Title: phnW 2-aminoethylphosphonate--pyruvate transaminase in Pseudomonas putida

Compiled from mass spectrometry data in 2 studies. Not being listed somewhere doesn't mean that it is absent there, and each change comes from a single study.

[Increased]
24 h vs 8 h in deepwell plates, in Pseudomonas putida KT2440 engineered strain 2595: 5.4x (n=3)
48 h vs 8 h in deepwell plates, in Pseudomonas putida KT2440 engineered strain 2595: 6.3x (n=3)
CRISPRi of PP_0812, PP_0815 vs control strain, in Pseudomonas putida KT2440 isoprenol-producing CRISPRi strains: 4.5x (n=3)
CRISPRi of PP_0812, PP_1769 vs control strain, in Pseudomonas putida KT2440 isoprenol-producing CRISPRi strains: 8.2x (n=3)
CRISPRi of PP_0812, PP_4189 vs control strain, in Pseudomonas putida KT2440 isoprenol-producing CRISPRi strains: 4.3x (n=3)
CRISPRi of PP_0813, PP_0814 vs control strain, in Pseudomonas putida KT2440 isoprenol-producing CRISPRi strains: 6x (n=3)
CRISPRi of PP_0813, PP_0815, PP_1317 vs control strain, in Pseudomonas putida KT2440 isoprenol-producing CRISPRi strains: 7.5x (n=3)
CRISPRi PP_0368+PP_0528+PP_0812 vs control strain, in Pseudomonas putida KT2440 CRISPRi strains engineered for isoprenol production: 3.8x (n=3)
CRISPRi PP_0368+PP_0751+PP_0812+PP_0815 vs control strain, in Pseudomonas putida KT2440 CRISPRi strains engineered for isoprenol production: 7.6x (n=3)
CRISPRi PP_0368+PP_0751+PP_0812 vs control strain, in Pseudomonas putida KT2440 CRISPRi strains engineered for isoprenol production: 6.6x (n=3)
CRISPRi PP_0368+PP_0751+PP_0813 vs control strain, in Pseudomonas putida KT2440 CRISPRi strains engineered for isoprenol production: 4.8x (n=3); this study has 17 more such comparisons